== Haao (3-hydroxyanthranilate 3,4-dioxygenase) in Mus musculus [Q78JT3] ==

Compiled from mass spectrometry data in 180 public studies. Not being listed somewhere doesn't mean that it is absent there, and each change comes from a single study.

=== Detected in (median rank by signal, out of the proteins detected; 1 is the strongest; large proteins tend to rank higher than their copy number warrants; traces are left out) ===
primary hepatocytes [no. 130 of 4900 (2 studies, 100 to 150)]
liver [no. 130 of 4300 (99 studies, middle half 95 to 200)]
hepatocytes [no. 260 of 3900 (5 studies, 100 to 850)]
kidney [no. 500 of 4600 (27 studies, middle half 390 to 660)]
urine [no. 470 of 2000 (1 study)]
quadriceps muscle [no. 720 of 4000 (1 study)]
kidney cortex [no. 500 of 1700 (1 study)]
kidney tubules [no. 990 of 6100 (2 studies, 950 to 1000)]
cytotoxic T cells [no. 1100 of 6800 (2 studies, 970 to 1300)]
B cells [no. 1100 of 6000 (3 studies, 850 to 4000)]
spleen B cells [no. 1600 of 5900 (2 studies, 1500 to 1600)]
glomerulus [no. 1700 of 6200 (4 studies, 920 to 2700)]
marginal zone B cells [no. 1500 of 4900 (1 study)]
splenic marginal zone B cells [no. 1500 of 4900 (1 study)]
spleen [no. 2000 of 8100 (7 studies, 1600 to 3700)]
activated B cells [no. 2200 of 7800 (2 studies, 1600 to 2700)]
liver sinusoidal endothelial cells [no. 2400 of 6500 (1 study)]
kidney glomerulus [no. 2900 of 8800 (1 study)]
astrocytes [no. 2400 of 6100 (1 study)]
visceral adipose tissue [no. 2600 of 6300 (2 studies, 960 to 4200)]
CD8+ T cells [no. 2800 of 7100 (4 studies, 2500 to 5300)]
subcutaneous adipose tissue [no. 2600 of 6200 (2 studies, 1400 to 3900)]
epididymal white adipose tissue [no. 2800 of 5900 (2 studies, 2400 to 3100)]
blood myeloid cells [no. 2900 of 6000 (1 study)]
subcutaneous white adipose tissue [no. 3300 of 6900 (2 studies, 3000 to 3500)]
MutuDC cells [no. 3200 of 6400 (1 study)]
spinal cord macrophages [no. 3800 of 8400 (1 study)]
microglia [no. 3400 of 6300 (7 studies, 2000 to 4600)]
bone marrow inflammatory monocytes [no. 3600 of 6700 (1 study)]
AML cells [no. 3300 of 5600 (1 study)]
peritoneal exudate cells [no. 3200 of 4700 (1 study)]
hematopoietic progenitor cells [no. 4000 of 6600 (1 study)]
glomeruli [no. 4800 of 9700 (1 study)]
lung [no. 4300 of 7100 (2 studies, 3500 to 5000)]
blood progenitor cells [no. 5600 of 8300 (1 study)]
embryonic fibroblasts [no. 5900 of 8800 (1 study)]

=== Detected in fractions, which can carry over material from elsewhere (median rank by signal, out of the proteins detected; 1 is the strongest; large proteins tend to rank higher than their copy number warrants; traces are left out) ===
primary hepatocytes, culture medium [no. 21 of 2900 (1 study)]
liver, post-nuclear supernatant [no. 51 of 3800 (1 study)]
liver, cytoplasm [no. 90 of 6600 (1 study)]
liver, membranes [no. 99 of 3500 (1 study)]
hepatocytes, culture medium [no. 160 of 1400 (1 study)]
liver, mitochondria [no. 360 of 1900 (2 studies, 270 to 450)]
primary hepatocytes, insoluble fraction [no. 650 of 2200 (1 study)]
liver, nuclear extract [no. 1200 of 6500 (1 study)]
bone marrow, cytoplasm [no. 1500 of 7300 (1 study)]
brain endothelial cells, extracellular vesicles [no. 1400 of 4900 (1 study)]
bone marrow, membranes [no. 1900 of 8900 (1 study)]

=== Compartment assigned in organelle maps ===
cytoplasm [liver]

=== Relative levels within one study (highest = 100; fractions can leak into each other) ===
liver 100, spleen 54, skeletal muscle 47, kidney 47, down to cerebellum 41
liver 100, kidney 33, brain 7
kidney 100, spleen 29
microglia 100, cultured microglia 10, BV-2 cells 3
liver 100, kidney 32, brain 12
liver 100, kidney 36

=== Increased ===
rapamycin vs no rapamycin, both with anti-IgM + anti-CD40 + IL-4, in primary B cells from mouse lymph nodes, activated in culture: 2x (n=3)
MYCi361 vs untreated, both activated, in primary B cells from mouse lymph nodes: 2.2x (n=3)
TLR9 ligand added vs none, in wild-type B cells stimulated with anti-IgM and anti-CD40, in splenic CD23+ B cells from mice, purified and stimulated in vitro: 1.3x (n=4)
TLR9 ligand added vs none, in Rock1 knockout B cells stimulated with anti-IgM and anti-CD40, in splenic CD23+ B cells from mice, purified and stimulated in vitro: 1.5x (n=4)
4 weeks vs 1 week of age, in kidney of C57BL/6J mice: 24x (n=10)
NPLC0393 vs no NPLC0393, both with CCl4, in liver of male C57BL/6 mice: 1.4x (n=3)
4 weeks vs 1 week of age, in liver of C57BL/6J mice: 3.4x (n=10)
Western diet with sugar water vs low-fat control diet, in liver of adult male B6129SF1/J mice: 4.2x (n=10)
p62 S351A knock-in vs p62 wild type, both with hepatocyte Atg7 knockout, in cytoplasmic fraction of livers from 3-month-old C57BL/6 mice: 1.7x
p62 T352A knock-in vs p62 wild type, both with hepatocyte Atg7 knockout, in cytoplasmic fraction of livers from 3-month-old C57BL/6 mice: 1.9x
APP NL-G-F knock-in vs wild type, 6 months old, in CD11b-positive microglia isolated from cerebrum of mice: 2.9x (n=3)
4 weeks vs 1 week of age, in spleen of C57BL/6J mice: 2.6x (n=10)

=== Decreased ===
LPS + IL-4 stimulation vs naive, in primary B cells from mouse lymph nodes, activated in culture: 3.6x (n=3)
activated vs naive, in primary B cells from mouse lymph nodes: 3.5x (n=3)
LPS and IL-4 (24 h) vs naive, in CD19+ B cells sorted from lymph nodes of adult C57BL/6 mice: 2.8x (n=3)
anti-CD40 + IL-4 (40 h) vs naive, in B cells purified from lymph nodes of adult C57BL/6 mice: 4.2x (n=3)
anti-IgM (40 h) vs naive, in B cells purified from lymph nodes of adult C57BL/6 mice: 4.4x (n=3)
anti-IgM + anti-CD40 (40 h) vs naive, in B cells purified from lymph nodes of adult C57BL/6 mice: 5.9x (n=3)
anti-IgM + anti-CD40 + IL-4 (40 h) vs naive, in B cells purified from lymph nodes of adult C57BL/6 mice: 7.7x (n=3)
anti-IgM + IL-4 (40 h) vs naive, in B cells purified from lymph nodes of adult C57BL/6 mice: 6.4x (n=3)
Compound 27 Elovl1 inhibitor (5 days) vs vehicle, in cytoplasmic fraction of bone marrow cells from INR leukemic mice co-cultured with bone marrow endothelial cells: 1.6x (n=3)
Compound 27 Elovl1 inhibitor (7 days) vs vehicle, in membrane fraction of bone marrow cells from INR leukemic mice co-cultured with bone marrow endothelial cells: 1.7x (n=3)
chronic inflammation vs control, in CD11b-low precursors, in Ly6C-high CD11b-low monocytes (homeostatic osteoclast precursors) sorted from bone marrow of mice: 2.1x (n=4)
CD3/CD28 activation for 24 h vs non-stimulated, empty vector, in primary CD4+ T cells from mice transduced with an empty vector: 1.5x (n=4)
CD3/CD28 activation for 48 h vs non-stimulated, empty vector, in primary CD4+ T cells from mice transduced with an empty vector: 1.8x (n=4)
CD3/CD28 stimulation for 48 h vs not stimulated, Foxk1 knockout, in CD8+ T cells from wild-type mice: 5.5x (n=4)
unilateral ureteral obstruction vs sham operation, in kidney of adult mice: 170x (n=5)
liver-specific Uox knockout vs control, in kidney of mice with hepatocyte-specific Uox deletion and control mice: 1.5x (n=6)
Slc6a6 (TauT) knockout vs wild type, in Lin-negative leukemia stem cells sorted from spleens of leukemic mice: 2.5x (n=5)
DEN-induced tumor vs saline-treated liver, in mitochondria isolated from liver of adult C3H/HeJ mice: 2.7x (n=8)
DEN-induced tumor vs nontumor tissue of DEN-treated mice, in mitochondria isolated from liver of adult C3H/HeJ mice: 1.8x (n=9)
hepatocyte-specific HyD-LIR-Venus expression (Alb-Cre) vs HyD-LIR flox/flox control without Cre, in livers of 5-week-old HyD-LIR flox/flox mice: 2.7x
Apc/Smad4 intestinal cancer cachexia vs wild-type littermates, females, in liver of C57BL/6N-background mice: 1.4x (n=2)
SEKI melanoma xenograft cachexia vs tumour-free controls, females, in liver of BALB/c nude mice: 1.3x (n=2)
CDAHFD vs regular chow, in liver of mice: 1.7x (n=6)
CCl4 vs olive oil control, in liver of male C57BL/6 mice: 1.7x (n=3)
high-fat diet alternating with ketogenic diet vs high-fat diet alone, in liver of adult male C57BL/6J mice: 1.6x (n=2)
hepatocyte Tsc1 knockout with RagA GTP vs wild type, in livers of adult female mice after 24 h fasting: 1.5x (n=4)
liver-specific Lonp1 knockout vs wild type, in liver of mice: 6x (n=3)
hepatocyte-specific Atg7 knockout vs control, in cytoplasmic fraction of livers from 3-month-old C57BL/6 mice: 2.6x
hepatocyte Atg7 knockout with p62 S351A vs control, in cytoplasmic fraction of livers from 3-month-old C57BL/6 mice: 1.7x

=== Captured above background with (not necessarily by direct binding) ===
anti-CerS2 immunoprecipitation from wild-type vs CerS2-null liver, in anti-CerS2 immunoprecipitates from liver of mice: 3.1x (n=9)

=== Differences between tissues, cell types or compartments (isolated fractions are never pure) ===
kidney vs brain, in Mus musculus: 4.8x higher (n=2)
kidney vs brain, in Mus musculus: 2.5x higher (n=2)
kidney vs liver, ZT4, in Mus musculus nuclear extract: 3x lower (n=3)
kidney vs liver, ZT7, in Mus musculus nuclear extract: 1.8x lower (n=3)
kidney vs liver, ZT10, in Mus musculus nuclear extract: 8.1x lower (n=3)
liver vs kidney, in Mus musculus: 2x higher (n=4)
liver vs brain, in Mus musculus: 14x higher (n=2)
liver vs brain, in Mus musculus: 8x higher (n=2)
lung vs kidney, in Mus musculus: quantified only in kidney (n=3)
pDC vs cDC1, in Mus musculus: 1.9x higher (n=4)
pDC vs cDC2, in Mus musculus: 1.6x higher (n=4)
thymus vs spleen, in Mus musculus: quantified only in spleen (n=3)